**dnj-17 DNaJ domain (Prokaryotic heat shock protein) in Caenorhabditis elegans [O62360]**

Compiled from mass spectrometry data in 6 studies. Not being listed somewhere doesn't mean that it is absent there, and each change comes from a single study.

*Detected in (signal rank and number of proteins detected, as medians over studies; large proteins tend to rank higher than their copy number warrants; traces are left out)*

  whole organism; no. 3100 of 5200 (2 studies, 2800 to 3400)
  whole body; no. 3200 of 4900 (2 studies, 3200 to 3300)

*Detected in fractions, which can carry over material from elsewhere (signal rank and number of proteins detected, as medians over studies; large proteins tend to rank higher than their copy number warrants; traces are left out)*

  larva, soluble fraction; no. 63 of 790 (1 study)

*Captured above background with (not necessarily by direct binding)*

  TurboID proximity-labelling pull-downs from adult Caenorhabditis elegans; TurboID::PRG-1 pull-down vs TurboID::PIE-1 3'UTR control: 2.2x (n=3)